Title: ufc1 Ubiquitin-fold modifier-conjugating enzyme 1, Danio rerio

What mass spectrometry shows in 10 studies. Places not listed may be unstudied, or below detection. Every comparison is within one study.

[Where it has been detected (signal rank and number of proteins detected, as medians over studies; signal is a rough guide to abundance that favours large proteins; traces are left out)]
- retina: rank 440 of 1300 (1 study)
- brain: rank 500 of 800 (1 study)
- liver: rank 1700 of 5200 (1 study)
- sperm: rank 2400 of 4700 (1 study)
- embryo: rank 2800 of 5700 (2 studies, 2500 to 3200)
- larval trunk: rank 3000 of 5700 (1 study)
- atrium: rank 3300 of 5300 (1 study)
- ventricle: rank 3300 of 5000 (1 study)
- larva: rank 3700 of 6000 (1 study)
- PAC2 cells: rank 4000 of 6400 (1 study)